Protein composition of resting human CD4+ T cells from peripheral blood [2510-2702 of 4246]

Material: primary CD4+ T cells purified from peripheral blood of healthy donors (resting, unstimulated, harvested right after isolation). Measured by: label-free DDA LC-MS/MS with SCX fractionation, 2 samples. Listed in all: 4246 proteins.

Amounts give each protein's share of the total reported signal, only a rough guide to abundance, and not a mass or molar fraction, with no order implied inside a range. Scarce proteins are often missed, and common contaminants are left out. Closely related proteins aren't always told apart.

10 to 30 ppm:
- 3MG_HUMANDNA-3-methyladenineglycosylase (DNA-3-methyladenine glycosylase)
- ACOX3_HUMANPeroxisomalacyl-coenzymeAoxid (Peroxisomal acyl-coenzyme A oxidase 3)
- AGAP2_HUMANArf-GAPwithGTPase (Arf-GAP with GTPase, ANK repeat and PH domain-containing protein 2)
- AP1G2_HUMANAP-1complexsubunitgamma-like2 (AP-1 complex subunit gamma-like 2)
- BID_HUMANBH3-interactingdomaindeathagoni (BH3-interacting domain death agonist)
- C2CD5_HUMANC2domain-containingprotein5 (C2 domain-containing protein 5)
- CCD25_HUMANCoiled-coildomain-containingp (Coiled-coil domain-containing protein 25)
- CDIPT_HUMANCDP-diacylglycerol--inositol3 (CDP-diacylglycerol--inositol 3-phosphatidyltransferase)
- Centriolin
- CHAP1_HUMANChromosomealignment-maintaini (Chromosome alignment-maintaining phosphoprotein 1)
- COQ8A_HUMANAtypicalkinaseCOQ8A (Atypical kinase COQ8A, mitochondrial)
- CYFP1_HUMANCytoplasmicFMR1-interactingpr (Cytoplasmic FMR1-interacting protein 1)
- DLGP4_HUMANDiskslarge-associatedprotein4 (Disks large-associated protein 4)
- DNJC2_HUMANDnaJhomologsubfamilyCmember2 (DnaJ homolog subfamily C member 2)
- EIPR1_HUMANEARPandGARPcomplex-interactin (EARP and GARP complex-interacting protein 1)
- ELYS_HUMANProteinELYS (Protein ELYS)
- HGS_HUMANHepatocytegrowthfactor-regulate (Hepatocyte growth factor-regulated tyrosine kinase substrate)
- KPRP_HUMANKeratinocyteproline-richprotei (Keratinocyte proline-rich protein)
- MCM3_HUMANDNAreplicationlicensingfactorM (DNA replication licensing factor MCM3)
- MTA1_HUMANMetastasis-associatedproteinMT (Metastasis-associated protein MTA1)
- NUP43_HUMANNucleoporinNup43 (Nucleoporin Nup43)
- NUP54_HUMANNucleoporinp54 (Nucleoporin p54)
- ORC3_HUMANOriginrecognitioncomplexsubuni (Origin recognition complex subunit 3)
- OVCA2_HUMANEsteraseOVCA2 (Esterase OVCA2)
- PHC3_HUMANPolyhomeotic-likeprotein3 (Polyhomeotic-like protein 3)
- PK3C3_HUMANPhosphatidylinositol3-kinasec (Phosphatidylinositol 3-kinase catalytic subunit type 3)
- PP2BB_HUMANSerine/threonine-proteinphosp (Serine/threonine-protein phosphatase 2B catalytic subunit beta isoform)
- PP2BC_HUMANSerine/threonine-proteinphosp (Serine/threonine-protein phosphatase 2B catalytic subunit gamma isoform)
- RAB4B_HUMANRas-relatedproteinRab-4B (Ras-related protein Rab-4B)
- RABL6_HUMANRab-likeprotein6 (Rab-like protein 6)
- RB3GP_HUMANRab3GTPase-activatingproteinc (Rab3 GTPase-activating protein catalytic subunit)
- REQU_HUMANZincfingerproteinubi-d4 (Zinc finger protein ubi-d4)
- SNX17_HUMANSortingnexin-17 (Sorting nexin-17)
- SZRD1_HUMANSUZdomain-containingprotein1 (SUZ domain-containing protein 1)
- T2FB_HUMANGeneraltranscriptionfactorIIFs (General transcription factor IIF subunit 2)
- VCIP1_HUMANDeubiquitinatingproteinVCIP13 (Deubiquitinating protein VCIP135)
- WAPL_HUMANWingsapart-likeproteinhomolog (Wings apart-like protein homolog)
- WDR91_HUMANWDrepeat-containingprotein91 (WD repeat-containing protein 91)

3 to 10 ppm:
- ABC3G_HUMANDNAdC->dU-editingenzymeAPOBEC (DNA dC->dU-editing enzyme APOBEC-3G)
- ABCD3_HUMANATP-bindingcassettesub-family (ATP-binding cassette sub-family D member 3)
- ABI3_HUMANABIgenefamilymember3 (ABI gene family member 3)
- ACAD8_HUMANIsobutyryl-CoAdehydrogenase (Isobutyryl-CoA dehydrogenase, mitochondrial)
- ADAS_HUMANAlkyldihydroxyacetonephosphate (Alkyldihydroxyacetonephosphate synthase, peroxisomal)
- AIDA_HUMANAxininteractor (Axin interactor, dorsalization-associated protein)
- AKT1_HUMANRAC-alphaserine/threonine-prot (RAC-alpha serine/threonine-protein kinase)
- AP3S1_HUMANAP-3complexsubunitsigma-1 (AP-3 complex subunit sigma-1)
- APOL3_HUMANApolipoproteinL3 (Apolipoprotein L3)
- ARAP1_HUMANArf-GAPwithRho-GAPdomain (Arf-GAP with Rho-GAP domain, ANK repeat and PH domain-containing protein 1)
- ARL8B_HUMANADP-ribosylationfactor-likepr (ADP-ribosylation factor-like protein 8B)
- ARP19_HUMANcAMP-regulatedphosphoprotein1 (cAMP-regulated phosphoprotein 19)
- ASH2L_HUMANSet1/Ash2histonemethyltransfe (Set1/Ash2 histone methyltransferase complex subunit ASH2)
- ASML_HUMANProbablebifunctionaldTTP/UTPpy (Probable bifunctional dTTP/UTP pyrophosphatase/methyltransferase protein)
- AT131_HUMANManganese-transportingATPase1 (Manganese-transporting ATPase 13A1)
- Ataxin-10
- BABA1_HUMANBRISCandBRCA1-Acomplexmember1 (BRISC and BRCA1-A complex member 1)
- BAG5_HUMANBAGfamilymolecularchaperonereg (BAG family molecular chaperone regulator 5)
- BCL7C_HUMANB-cellCLL/lymphoma7proteinfam (B-cell CLL/lymphoma 7 protein family member C)
- BGAL_HUMANBeta-galactosidase (Beta-galactosidase)
- BLVRB_HUMANFlavinreductase(NADPH) (Flavin reductase (NADPH))
- BRI3B_HUMANBRI3-bindingprotein (BRI3-binding protein)
- BRK1_HUMANProteinBRICK1 (Protein BRICK1)
- CACP_HUMANCarnitineO-acetyltransferase (Carnitine O-acetyltransferase)
- Caspase-8
- CCD93_HUMANCoiled-coildomain-containingp (Coiled-coil domain-containing protein 93)
- CELF1_HUMANCUGBPElav-likefamilymember1 (CUGBP Elav-like family member 1)
- CIRBP_HUMANCold-inducibleRNA-bindingprot (Cold-inducible RNA-binding protein)
- CK068_HUMANUPF0696proteinC11orf68 (UPF0696 protein C11orf68)
- CLIP1_HUMANCAP-Glydomain-containinglinke (CAP-Gly domain-containing linker protein 1)
- COMD3_HUMANCOMMdomain-containingprotein3 (COMM domain-containing protein 3)
- COQ9_HUMANUbiquinonebiosynthesisproteinC (Ubiquinone biosynthesis protein COQ9, mitochondrial)
- COX1_HUMANCytochromecoxidasesubunit1 (Cytochrome c oxidase subunit 1)
- CWC27_HUMANSpliceosome-associatedprotein (Spliceosome-associated protein CWC27 homolog)
- Cyclin-K
- DCAF7_HUMANDDB1-andCUL4-associatedfactor (DDB1- and CUL4-associated factor 7)
- DDX56_HUMANProbableATP-dependentRNAhelic (Probable ATP-dependent RNA helicase DDX56)
- DEOC_HUMANDeoxyribose-phosphatealdolase (Deoxyribose-phosphate aldolase)
- DHSD_HUMANSuccinatedehydrogenase[ubiquin (Succinate dehydrogenase [ubiquinone] cytochrome b small subunit, mitochondrial)
- DHX29_HUMANATP-dependentRNAhelicaseDHX29 (ATP-dependent RNA helicase DHX29)
- DHX36_HUMANATP-dependentDNA/RNAhelicaseD (ATP-dependent DNA/RNA helicase DHX36)
- DHX8_HUMANATP-dependentRNAhelicaseDHX8 (ATP-dependent RNA helicase DHX8)
- DNPH1_HUMAN2'-deoxynucleoside5'-phosphat (2-deoxynucleoside 5-phosphate N-hydrolase 1)
- DPM1_HUMANDolichol-phosphatemannosyltran (Dolichol-phosphate mannosyltransferase subunit 1)
- EI2BD_HUMANTranslationinitiationfactoreI (Translation initiation factor eIF-2B subunit delta)
- EMSA1_HUMANELM2andSANTdomain-containingp (ELM2 and SANT domain-containing protein 1)
- EXOC2_HUMANExocystcomplexcomponent2 (Exocyst complex component 2)
- Exportin-4
- F1142_HUMANProteinFAM114A2 (Protein FAM114A2)
- Fascin
- FKB11_HUMANPeptidyl-prolylcis-transisome (Peptidyl-prolyl cis-trans isomerase FKBP11)
- FNTA_HUMANProteinfarnesyltransferase/ger (Protein farnesyltransferase/geranylgeranyltransferase type-1 subunit alpha)
- Galectin-9
- GBP5_HUMANGuanylate-bindingprotein5 (Guanylate-binding protein 5)
- GCR_HUMANGlucocorticoidreceptor (Glucocorticoid receptor)
- GGCT_HUMANGamma-glutamylcyclotransferase (Gamma-glutamylcyclotransferase)
- GLTP_HUMANGlycolipidtransferprotein (Glycolipid transfer protein)
- GLUCM_HUMAND-glutamatecyclase (D-glutamate cyclase, mitochondrial)
- GMFB_HUMANGliamaturationfactorbeta (Glia maturation factor beta)
- GRIN3_HUMANGprotein-regulatedinducerofne (G protein-regulated inducer of neurite outgrowth 3)
- GSK3A_HUMANGlycogensynthasekinase-3alpha (Glycogen synthase kinase-3 alpha)
- HDHD1_HUMANPseudouridine-5'-phosphatase (Pseudouridine-5-phosphatase)
- HOIL1_HUMANRanBP-typeandC3HC4-typezincfi (RanBP-type and C3HC4-type zinc finger-containing protein 1)
- HPBP1_HUMANHsp70-bindingprotein1 (Hsp70-binding protein 1)
- I3L3B4 (vitamin-K-epoxide reductase (warfarin-sensitive))
- IGBP1_HUMANImmunoglobulin-bindingprotein (Immunoglobulin-binding protein 1)
- ISY1_HUMANPre-mRNA-splicingfactorISY1hom (Pre-mRNA-splicing factor ISY1 homolog)
- Kanadaptin
- KDM1A_HUMANLysine-specifichistonedemethy (Lysine-specific histone demethylase 1A)
- KMT2B_HUMANHistone-lysineN-methyltransfe (Histone-lysine N-methyltransferase 2B)
- KNL1_HUMANKinetochorescaffold1 (Kinetochore scaffold 1)
- LEO1_HUMANRNApolymerase-associatedprotei (RNA polymerase-associated protein LEO1)
- LIME1_HUMANLck-interactingtransmembranea (Lck-interacting transmembrane adapter 1)
- MCA3_HUMANEukaryotictranslationelongatio (Eukaryotic translation elongation factor 1 epsilon-1)
- MEMO1_HUMANProteinMEMO1 (Protein MEMO1)
- MLKL_HUMANMixedlineagekinasedomain-likep (Mixed lineage kinase domain-like protein)
- MO4L1_HUMANMortalityfactor4-likeprotein1 (Mortality factor 4-like protein 1)
- MPP8_HUMANM-phasephosphoprotein8 (M-phase phosphoprotein 8)
- MPU1_HUMANMannose-P-dolicholutilizationd (Mannose-P-dolichol utilization defect 1 protein)
- MYLK_HUMANMyosinlightchainkinase (Myosin light chain kinase, smooth muscle)
- NBAS_HUMANNeuroblastoma-amplifiedsequenc (Neuroblastoma-amplified sequence)
- NCBP3_HUMANNuclearcap-bindingproteinsubu (Nuclear cap-binding protein subunit 3)
- NDUB3_HUMANNADHdehydrogenase[ubiquinone] (NADH dehydrogenase [ubiquinone] 1 beta subcomplex subunit 3)
- Neuroplastin
- NFYA_HUMANNucleartranscriptionfactorYsub (Nuclear transcription factor Y subunit alpha)
- NIPA_HUMANNuclear-interactingpartnerofAL (Nuclear-interacting partner of ALK)
- NNRD_HUMANATP-dependent(S)-NAD(P)H-hydra (ATP-dependent (S)-NAD(P)H-hydrate dehydratase)
- NU4M_HUMANNADH-ubiquinoneoxidoreductasec (NADH-ubiquinone oxidoreductase chain 4)
- NUBP2_HUMANCytosolicFe-Sclusterassemblyf (Cytosolic Fe-S cluster assembly factor NUBP2)
- PAF1_HUMANRNApolymeraseII-associatedfact (RNA polymerase II-associated factor 1 homolog)
- PAR14_HUMANProteinmono-ADP-ribosyltransf (Protein mono-ADP-ribosyltransferase PARP14)
- Periphilin-1
- PFD4_HUMANPrefoldinsubunit4 (Prefoldin subunit 4)
- PGLT1_HUMANProteinO-glucosyltransferase1 (Protein O-glucosyltransferase 1)
- PHF3_HUMANPHDfingerprotein3 (PHD finger protein 3)
- PHIP_HUMANPH-interactingprotein (PH-interacting protein)
- PLCE_HUMAN1-acyl-sn-glycerol-3-phosphate (1-acyl-sn-glycerol-3-phosphate acyltransferase epsilon)
- PMM2_HUMANPhosphomannomutase2 (Phosphomannomutase 2)
- PMVK_HUMANPhosphomevalonatekinase (Phosphomevalonate kinase)
- POGZ_HUMANPogotransposableelementwithZNF (Pogo transposable element with ZNF domain)
- PPIP1_HUMANProline-serine-threoninephosp (Proline-serine-threonine phosphatase-interacting protein 1)
- PRAG1_HUMANInactivetyrosine-proteinkinas (Inactive tyrosine-protein kinase PRAG1)
- PTH2_HUMANPeptidyl-tRNAhydrolase2 (Peptidyl-tRNA hydrolase 2, mitochondrial)
- PUM1_HUMANPumiliohomolog1 (Pumilio homolog 1)
- PUM3_HUMANPumiliohomolog3 (Pumilio homolog 3)
- RBM33_HUMANRNA-bindingprotein33 (RNA-binding protein 33)
- RBX1_HUMANE3ubiquitin-proteinligaseRBX1 (E3 ubiquitin-protein ligase RBX1)
- RER1_HUMANProteinRER1 (Protein RER1)
- RM15_HUMAN39SribosomalproteinL15 (39S ribosomal protein L15, mitochondrial)
- RM37_HUMAN39SribosomalproteinL37 (39S ribosomal protein L37, mitochondrial)
- RNF31_HUMANE3ubiquitin-proteinligaseRNF3 (E3 ubiquitin-protein ligase RNF31)
- ROCK2_HUMANRho-associatedproteinkinase2 (Rho-associated protein kinase 2)
- RPA1_HUMANDNA-directedRNApolymeraseIsubu (DNA-directed RNA polymerase I subunit RPA1)
- RPAC1_HUMANDNA-directedRNApolymerasesIan (DNA-directed RNA polymerases I and III subunit RPAC1)
- RPB4_HUMANDNA-directedRNApolymeraseIIsub (DNA-directed RNA polymerase II subunit RPB4)
- RPE_HUMANRibulose-phosphate3-epimerase (Ribulose-phosphate 3-epimerase)
- RT29_HUMAN28SribosomalproteinS29 (28S ribosomal protein S29, mitochondrial)
- RT31_HUMAN28SribosomalproteinS31 (28S ribosomal protein S31, mitochondrial)
- RT35_HUMAN28SribosomalproteinS35 (28S ribosomal protein S35, mitochondrial)
- SC24B_HUMANProteintransportproteinSec24B (Protein transport protein Sec24B)
- SCAFB_HUMANProteinSCAF11 (Protein SCAF11)
- SCRIB_HUMANProteinscribblehomolog (Protein scribble homolog)
- SGPL1_HUMANSphingosine-1-phosphatelyase1 (Sphingosine-1-phosphate lyase 1)
- SGTB_HUMANSmallglutamine-richtetratricop (Small glutamine-rich tetratricopeptide repeat-containing protein beta)
- SMAD2_HUMANMothersagainstdecapentaplegic (Mothers against decapentaplegic homolog 2)
- SP4_HUMANTranscriptionfactorSp4 (Transcription factor Sp4)
- SPT4H_HUMANTranscriptionelongationfactor (Transcription elongation factor SPT4)
- SRPK2_HUMANSRSFproteinkinase2 (SRSF protein kinase 2)
- STABP_HUMANSTAM-bindingprotein (STAM-binding protein)
- STK39_HUMANSTE20/SPS1-relatedproline-ala (STE20/SPS1-related proline-alanine-rich protein kinase)
- STRBP_HUMANSpermatidperinuclearRNA-bindi (Spermatid perinuclear RNA-binding protein)
- TFP11_HUMANTuftelin-interactingprotein11 (Tuftelin-interacting protein 11)
- TIM29_HUMANMitochondrialimportinnermembr (Mitochondrial import inner membrane translocase subunit Tim29)
- TNPO2_HUMANTransportin-2 (Transportin-2)
- TNPO3_HUMANTransportin-3 (Transportin-3)
- TPMT_HUMANThiopurineS-methyltransferase (Thiopurine S-methyltransferase)
- TPPC9_HUMANTraffickingproteinparticlecom (Trafficking protein particle complex subunit 9)
- TRAD1_HUMANTRAF-typezincfingerdomain-con (TRAF-type zinc finger domain-containing protein 1)
- TRIP4_HUMANActivatingsignalcointegrator1 (Activating signal cointegrator 1)
- Ubiquilin-4
- UBXN4_HUMANUBXdomain-containingprotein4 (UBX domain-containing protein 4)
- UIMC1_HUMANBRCA1-AcomplexsubunitRAP80 (BRCA1-A complex subunit RAP80)
- UTP23_HUMANrRNA-processingproteinUTP23ho (rRNA-processing protein UTP23 homolog)
- V9GY48 (Zinc finger CCCH-type with G patch domain-containing protein)
- VATG1_HUMANV-typeprotonATPasesubunitG1 (V-type proton ATPase subunit G 1)
- VATH_HUMANV-typeprotonATPasesubunitH (V-type proton ATPase subunit H)
- VEZF1_HUMANVascularendothelialzincfinger (Vascular endothelial zinc finger 1)
- VWA8_HUMANvonWillebrandfactorAdomain-con (von Willebrand factor A domain-containing protein 8)
- WASC4_HUMANWASHcomplexsubunit4 (WASH complex subunit 4)
- WDR89_HUMANWDrepeat-containingprotein89 (WD repeat-containing protein 89)
- WIPI2_HUMANWDrepeatdomainphosphoinositid (WD repeat domain phosphoinositide-interacting protein 2)
- XIAP_HUMANE3ubiquitin-proteinligaseXIAP (E3 ubiquitin-protein ligase XIAP)
- ZCHC8_HUMANZincfingerCCHCdomain-containi (Zinc finger CCHC domain-containing protein 8)
- ZW10_HUMANCentromere/kinetochoreproteinz (Centromere/kinetochore protein zw10 homolog)
- ZZEF1_HUMANZincfingerZZ-typeandEF-handdo (Zinc finger ZZ-type and EF-hand domain-containing protein 1)